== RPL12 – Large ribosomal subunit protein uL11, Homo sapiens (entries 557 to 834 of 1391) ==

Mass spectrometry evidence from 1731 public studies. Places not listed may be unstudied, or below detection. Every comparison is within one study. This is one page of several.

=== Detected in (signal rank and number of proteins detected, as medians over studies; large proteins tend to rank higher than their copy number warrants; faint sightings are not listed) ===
MFM223 and MDA-MB-231 cells — no. 490 of 6900 (1 study)
mature monocyte-derived dendritic cells (Homo sapiens with human herpesvirus 2) — no. 360 of 3800 (1 study)
KBM-7 cells — no. 510 of 7500 (1 study)
myoblasts — no. 310 of 2700 (2 studies, 300 to 320)
NCI-H838 cells — no. 330 of 3100 (1 study)
OE33 cells — no. 400 of 4600 (2 studies, 270 to 530)
ascending colon — no. 280 of 2300 (1 study)
gingiva — no. 220 of 1400 (1 study)
cancer cell lines — no. 500 of 6900 (2 studies, 250 to 740)
UPMM2 cells — no. 330 of 3000 (1 study)
glioblastoma — no. 350 of 3400 (8 studies, middle half 160 to 570)
colon — no. 320 of 2700 (11 studies, middle half 180 to 410)
skin dermal-epidermal junction — no. 180 of 920 (1 study)
low-density neutrophils — no. 340 of 3200 (1 study)
ovarian carcinoma — no. 400 of 4400 (1 study)
HEK293T cells (Homo sapiens with Human immunodeficiency virus 2) — no. 170 of 820 (1 study)
primary hepatocytes — no. 430 of 4900 (3 studies, 210 to 470)
COR-L24 cells — no. 570 of 8500 (1 study)
spinal cord — no. 180 of 820 (1 study)
cerebellar cortex — no. 170 of 790 (1 study)
VM-Cub-1 cells — no. 300 of 2400 (1 study)
epidermis — no. 270 of 1900 (5 studies, 180 to 400)
monocyte-derived mature dendritic cells (Homo sapiens with Human alphaherpesvirus 1) — no. 390 of 3900 (1 study)
liver spheroids — no. 380 of 3700 (2 studies, 360 to 400)
HepaRG cells — no. 290 of 2200 (3 studies, 250 to 320)
esophagus — no. 330 of 2800 (6 studies, 140 to 540)
BT-20 cells — no. 480 of 6000 (2 studies, 260 to 720)
SW480 and SW620 cells — no. 380 of 3700 (1 study)
terminal ileum — no. 250 of 1500 (1 study)
cortical plate — no. 320 of 2600 (1 study)
BT-474 cells — no. 480 of 5800 (4 studies, 270 to 1300)
BeWo b30 cells — no. 400 of 4000 (1 study)
luminal progenitor cells — no. 490 of 5800 (1 study)
BT40 cells — no. 430 of 4600 (1 study)
striatum — no. 180 of 840 (1 study)
induced regulatory T cells — no. 380 of 3500 (1 study)
anus — no. 320 of 2600 (1 study)
glioblastoma tumor — no. 360 of 3100 (1 study)
epidermal keratinocytes — no. 350 of 2900 (3 studies, 190 to 380)
amnion — no. 300 of 2100 (1 study)
MOLT-4 cells — no. 480 of 5600 (2 studies, 240 to 730)
differentiated SH-SY5Y cells — no. 240 of 1300 (1 study)
neural stem cell spheroids — no. 330 of 2600 (1 study)
LX-2 cells — no. 550 of 7300 (2 studies, 210 to 890)
stem cell-derived cerebral organoids — no. 480 of 5600 (1 study)
pelvis — no. 480 of 5400 (1 study)
OVSAHO cells — no. 460 of 5000 (1 study)
mature monocyte-derived dendritic cells (Homo sapiens with human herpesvirus 1) — no. 400 of 3800 (1 study)
lateral ganglionic eminence — no. 180 of 770 (1 study)
monocyte-derived dendritic cells — no. 300 of 2100 (1 study)
MO3.13 cells — no. 280 of 1800 (4 studies, 110 to 900)
MRC-5 cells — no. 390 of 3500 (3 studies, 320 to 850)
T47D cells — no. 430 of 4300 (8 studies, middle half 140 to 760)
sensorimotor cortex — no. 370 of 3200 (1 study)
NB1 cells — no. 600 of 8300 (2 studies, 470 to 740)
MDA-MB-435 cells — no. 300 of 2000 (1 study)
Flp-In T-REx 293 cells — no. 610 of 8300 (1 study)
pancreatic tumor — no. 490 of 5100 (4 studies, 300 to 760)
adipose tissue mast cells — no. 370 of 3000 (1 study)
temporal artery — no. 440 of 4200 (1 study)
PeTa cells — no. 420 of 3700 (1 study)
HFFF-TERT fibroblasts (Homo sapiens with Vaccinia virus) — no. 570 of 6900 (2 studies, 570 to 580)
dorsal subventricular zone — no. 190 of 770 (1 study)
ovarian clear cell carcinoma cells — no. 540 of 6100 (1 study)
cartilage chondrocytes — no. 380 of 3100 (1 study)
Huh7 cells (Homo sapiens with MERS coronavirus) — no. 570 of 6900 (1 study)
HCA2 fibroblasts — no. 310 of 2000 (1 study)
monocyte-derived macrophages — no. 460 of 4300 (9 studies, middle half 280 to 540)
monocyte-derived mature dendritic cells (Homo sapiens with Human alphaherpesvirus 2) — no. 430 of 3900 (1 study)
intestinal epithelial cell monolayers — no. 520 of 5500 (1 study)
breast lobules — no. 210 of 900 (1 study)
circulating osteoprogenitor cells — no. 370 of 2900 (1 study)
lung alveoli — no. 290 of 1700 (1 study)
liver — no. 480 of 4700 (21 studies, middle half 340 to 560)
middle temporal gyrus — no. 400 of 3200 (1 study)
intracellular in epithelial cells (Pseudomonas aeruginosa with Homo sapiens) — no. 460 of 4200 (1 study)
oral squamous cell carcinoma tissue — no. 290 of 1700 (1 study)
placenta — no. 280 of 1600 (3 studies, 180 to 370)
prostate — no. 360 of 2500 (5 studies, 230 to 620)
interventricular septum — no. 520 of 5400 (1 study)
synovial fibroblasts — no. 450 of 4100 (2 studies, 360 to 550)
craniopharyngioma — no. 430 of 3600 (1 study)
proximal tubular epithelial cells — no. 570 of 6400 (1 study)
bladder cancer cell lines — no. 500 of 4900 (1 study)
thyroid — no. 320 of 2000 (2 studies, 280 to 360)
iPS cells — no. 420 of 3400 (5 studies, 60 to 520)
lung airway cells — no. 280 of 1500 (1 study)
Tig120 fibroblasts — no. 430 of 3500 (1 study)
urinary bladder — no. 400 of 3100 (2 studies, 380 to 420)
monocytes (Homo sapiens with Zika virus) — no. 390 of 2800 (1 study)
glioblastoma stem cells — no. 400 of 2900 (2 studies, 80 to 710)
giant cell tumor of bone cells — no. 620 of 7000 (1 study)
reticulocytes — no. 260 of 1200 (1 study)
CD8+ T cell clones — no. 400 of 2800 (1 study)
colon submucosa/wall — no. 410 of 3000 (1 study)
skin mast cells — no. 400 of 2900 (1 study)
KURAMOCHI cells — no. 540 of 5100 (1 study)
pelvis bone marrow — no. 560 of 5500 (1 study)
diffuse intrinsic pontine glioma cells — no. 390 of 2600 (1 study)
HFFF-TERT fibroblasts — no. 630 of 6900 (2 studies, 620 to 650)
dentate gyrus — no. 530 of 4900 (1 study)
CaOV3 cells — no. 540 of 5000 (1 study)
colon mucosa — no. 470 of 3700 (4 studies, 270 to 840)
Caco-2 cells — no. 520 of 4500 (7 studies, 140 to 760)
Huh-7 Lunet cells — no. 400 of 2700 (1 study)
honeycomb cyst airway — no. 460 of 3500 (1 study)
cancer-associated fibroblasts — no. 640 of 6700 (2 studies, 590 to 690)
cortical organoids — no. 540 of 4800 (5 studies, 510 to 2900)
thymus — no. 440 of 3100 (1 study)
hepatocytes — no. 470 of 3500 (7 studies, 250 to 850)
chorionic villi — no. 270 of 1100 (2 studies, 150 to 380)
peripheral blood mononuclear cells — no. 610 of 5900 (5 studies, 170 to 1600)
high-grade glioma — no. 470 of 3500 (2 studies, 440 to 500)
monocytes — no. 430 of 2900 (4 studies, 260 to 460)
SW1710 cells — no. 400 of 2500 (1 study)
intestine — no. 390 of 2400 (2 studies, 78 to 700)
OMM2.3 cells — no. 460 of 3300 (1 study)
cortical neurons — no. 370 of 2200 (1 study)
T2 cells — no. 550 of 4700 (1 study)
brainstem — no. 510 of 4000 (1 study)
hippocampal graft (Homo sapiens with Mus musculus) — no. 710 of 7600 (1 study)
TEX cells — no. 670 of 6800 (1 study)
glomeruli — no. 330 of 1600 (3 studies, 140 to 760)
air-liquid interface bronchial epithelial cultures (Homo sapiens with Rhinovirus C) — no. 360 of 1900 (1 study)
subplate — no. 240 of 830 (1 study)
A549 cells (Homo sapiens with Human adenovirus C serotype 5) — no. 620 of 5600 (1 study)
HCC38 cells — no. 260 of 960 (1 study)
NLF cells — no. 490 of 3600 (1 study)
mesangial cells — no. 680 of 6800 (1 study)
SGBS preadipocytes — no. 420 of 2600 (1 study)
pancreatic tumor stroma — no. 360 of 1900 (1 study)
paraganglioma — no. 490 of 3500 (1 study)
appendix — no. 380 of 2000 (1 study)
A549 cells (Homo sapiens with Simian adenovirus Y25 with Severe acute respiratory syndrome coronavirus 2) — no. 680 of 6400 (1 study)
skin — no. 380 of 2000 (15 studies, middle half 240 to 450)
osteosarcoma cells — no. 720 of 7100 (1 study)
KMS-34 cells — no. 580 of 4700 (1 study)
tumor interstitial fluid — no. 320 of 1400 (2 studies, 300 to 340)
germinal vesicle oocytes — no. 680 of 6000 (1 study)
semen — no. 370 of 1800 (1 study)
decidua — no. 380 of 1900 (1 study)
HLE-B3 cells — no. 600 of 4600 (1 study)
epithelium overlying fibroblastic foci — no. 440 of 2500 (1 study)
N/TERT-1 keratinocytes — no. 730 of 6900 (1 study)
MEL202 R625G-DEG cells — no. 780 of 7900 (1 study)
gingival crevicular fluid (Homo sapiens with microbial community) — no. 440 of 2500 (1 study)
organotypic epidermis — no. 720 of 6700 (1 study)
HBLAK cells — no. 440 of 2400 (1 study)
BPH1 cells — no. 360 of 1600 (1 study)
neuroblastoma cells — no. 360 of 1600 (3 studies, 84 to 660)
kidney — no. 490 of 3000 (7 studies, 300 to 840)
GSC456 glioblastoma stem cells — no. 750 of 7000 (1 study)
substantia nigra — no. 510 of 3200 (4 studies, 280 to 1200)
iPSC-derived cortical neurons — no. 670 of 5500 (2 studies, 280 to 1100)
OE19 cells — no. 520 of 3200 (1 study)
RMG-1 cells — no. 460 of 2500 (1 study)
breast — no. 440 of 2300 (6 studies, 220 to 560)
Patu-T cells — no. 480 of 2800 (1 study)
Huh7 cells (Homo sapiens with SARS coronavirus) — no. 740 of 6500 (1 study)
MCF7-TR cells — no. 330 of 1300 (1 study)
liver microtissues — no. 340 of 1300 (1 study)
HEK293T cells (Homo sapiens with Human immunodeficiency virus 1) — no. 260 of 800 (1 study)
A549-hACE2 cells (Homo sapiens with Severe acute respiratory syndrome coronavirus 2) — no. 770 of 6700 (1 study)
embryoid bodies — no. 800 of 7200 (1 study)
kidney cortex — no. 530 of 3100 (3 studies, 310 to 980)
MRC-5 cells (Homo sapiens with Simian adenovirus Y25 with Severe acute respiratory syndrome coronavirus 2) — no. 730 of 5900 (1 study)
endometrial stromal cells — no. 340 of 1300 (1 study)
A549-hACE2 cells — no. 790 of 6700 (1 study)
2-cell embryo — no. 750 of 6100 (1 study)
HCC1937 cells — no. 610 of 4100 (1 study)
CD4+CCR6+ T cells — no. 680 of 5000 (1 study)
iPSC-derived neural cells — no. 880 of 8300 (1 study)
small intestine epithelium — no. 290 of 890 (1 study)
placental villi (Homo sapiens with Zika virus) — no. 550 of 3200 (1 study)
BT-549 cells — no. 750 of 5900 (4 studies, 130 to 1200)
tubulointerstitium — no. 350 of 1300 (1 study)
LM2 cells — no. 840 of 7400 (1 study)
ileal surface epithelium — no. 320 of 1100 (1 study)
iris — no. 520 of 2800 (1 study)
sputum — no. 420 of 1800 (3 studies, 360 to 1100)
prostate tumor xenograft — no. 380 of 1500 (1 study)
seminal vesicle — no. 420 of 1800 (1 study)
Hs 578T cells — no. 740 of 5600 (2 studies, 390 to 1100)
iPSC-derived microglia — no. 690 of 4800 (4 studies, 150 to 1300)
hepatocyte spheroids — no. 570 of 3200 (3 studies, 250 to 870)
osteoblasts — no. 850 of 7100 (1 study)
midbrain organoids — no. 670 of 4400 (2 studies, 220 to 1100)
HFFF2 cells (Homo sapiens with Human betaherpesvirus 5) — no. 840 of 6800 (1 study)
fibroblastic foci — no. 460 of 2000 (2 studies, 320 to 600)
small airway — no. 530 of 2600 (1 study)
brown adipocytes — no. 570 of 3100 (1 study)
LNCaP-abl cells — no. 450 of 1900 (1 study)
cortex-derived Silk-Ovarioids — no. 250 of 580 (1 study)
aortic valve — no. 640 of 3800 (1 study)
NBL-S cells — no. 650 of 3900 (1 study)
medulla-derived Silk-Ovarioids — no. 250 of 580 (1 study)
low-grade serous ovarian cancer cells — no. 620 of 3400 (1 study)
ocular surface — no. 420 of 1600 (1 study)
skeletal muscle myotubes — no. 620 of 3400 (2 studies, 110 to 1100)
D283 Med cells — no. 1000 of 9600 (1 study)
adipocytes — no. 650 of 3700 (2 studies, 310 to 990)
OSU-CLL cells — no. 310 of 840 (1 study)
subcutaneous adipose tissue — no. 600 of 3100 (4 studies, 260 to 780)
ABC-1 cells — no. 620 of 3300 (1 study)
fibroblasts (Homo sapiens with Murine respirovirus) — no. 920 of 7300 (1 study)
sonicate fluid — no. 570 of 2700 (1 study)
placental villi — no. 620 of 3200 (1 study)
carotid atherosclerotic plaque — no. 610 of 3000 (2 studies, 480 to 740)
QH cells — no. 670 of 3500 (1 study)
HFFF2 cells — no. 930 of 6700 (1 study)
bile — no. 510 of 2000 (2 studies, 360 to 660)
HepAD38 cells — no. 750 of 4400 (1 study)
vertebral bone marrow — no. 320 of 760 (1 study)
occipital cortex — no. 710 of 3800 (1 study)
heart — no. 600 of 2800 (5 studies, 510 to 850)
seminal plasma — no. 320 of 780 (1 study)
type 2 skeletal muscle fibers — no. 500 of 1900 (1 study)
WI-38 cells — no. 580 of 2500 (1 study)
NALM-6 cells — no. 1000 of 8100 (1 study)
acute myeloid leukemia cells — no. 760 of 4300 (1 study)
femoral artery — no. 710 of 3600 (1 study)
retina — no. 750 of 4100 (2 studies, 650 to 840)
chorionic villus — no. 310 of 680 (1 study)
KM12L4a cells — no. 890 of 5600 (1 study)
blood serum — no. 370 of 980 (2 studies, 340 to 410)
intervertebral disc (Homo sapiens with Mycobacterium tuberculosis) — no. 440 of 1400 (1 study)
follicular fluid — no. 370 of 980 (1 study)
HCCLM3 cells — no. 920 of 5800 (1 study)
BxPC-3 cells — no. 700 of 3300 (3 studies, 150 to 700)
intervertebral disc — no. 450 of 1400 (1 study)
HFFF-TERT fibroblasts (Homo sapiens with Human betaherpesvirus 5) — no. 1000 of 7000 (2 studies, 830 to 1200)
umbilical cord blood — no. 570 of 2200 (1 study)
right atrial appendage — no. 760 of 3900 (1 study)
brain — no. 830 of 4700 (5 studies, 330 to 1500)
adrenal medulla — no. 610 of 2400 (1 study)
sperm — no. 630 of 2600 (9 studies, middle half 580 to 820)
skeletal muscle fibers — no. 580 of 2200 (7 studies, 390 to 1400)
uterine fluid — no. 610 of 2400 (1 study)
upper respiratory tract swabs (Homo sapiens with Severe acute respiratory syndrome coronavirus 2) — no. 430 of 1200 (1 study)
muscle-tendon tissue — no. 680 of 3000 (1 study)
olfactory neuroepithelial cells — no. 680 of 2900 (1 study)
left ventricle — no. 890 of 5000 (5 studies, 370 to 1000)
nasal mucosa — no. 620 of 2400 (2 studies, 320 to 920)
myocardium — no. 670 of 2800 (1 study)
dermis — no. 530 of 1800 (2 studies, 480 to 590)
tear fluid — no. 660 of 2700 (6 studies, 470 to 1000)
glomerulus — no. 550 of 1800 (5 studies, 370 to 710)
blood — no. 750 of 3400 (1 study)
type 1 skeletal muscle fibers — no. 560 of 1900 (1 study)
entorhinal cortex — no. 890 of 4800 (1 study)
intestinal organoids — no. 450 of 1200 (2 studies, 170 to 720)
olfactory bulb — no. 720 of 3000 (2 studies, 540 to 900)
GP2d cells — no. 1000 of 6200 (1 study)
left atrium — no. 950 of 5300 (1 study)
mitral valve — no. 720 of 3000 (1 study)
skull bone marrow — no. 870 of 4300 (1 study)
cerebral cortex — no. 900 of 4600 (6 studies, 130 to 1400)
CHP-212 cells — no. 600 of 1900 (1 study)
spleen — no. 780 of 3200 (1 study)
meningioma — no. 550 of 1600 (2 studies, 550 to 560)
buccal epithelial cells — no. 290 of 440 (1 study)
skin-derived mast cells — no. 880 of 4100 (1 study)
visceral adipose tissue — no. 660 of 2300 (3 studies, 520 to 680)
cartilage — no. 350 of 620 (1 study)
frontal cortex — no. 830 of 3500 (6 studies, 430 to 1600)
temporal lobe — no. 860 of 3800 (1 study)
macrophages — no. 850 of 3600 (2 studies, 250 to 1500)
hair shaft — no. 300 of 440 (1 study)
lymphoblastoid cells — no. 860 of 3600 (2 studies, 390 to 1300)
ERα-CALUX cells — no. 990 of 4700 (1 study)
dorsolateral prefrontal cortex — no. 770 of 2800 (1 study)
skeletal muscle — no. 670 of 2100 (17 studies, middle half 620 to 790)
white matter — no. 740 of 2600 (5 studies, 670 to 1400)
iPSC-derived neuronal cells — no. 1300 of 7600 (1 study)
motor cortex — no. 820 of 3000 (1 study)
NCI-H1568 cells — no. 1300 of 7200 (1 study)
occipital artery — no. 980 of 4200 (1 study)
inner foreskin — no. 360 of 580 (1 study)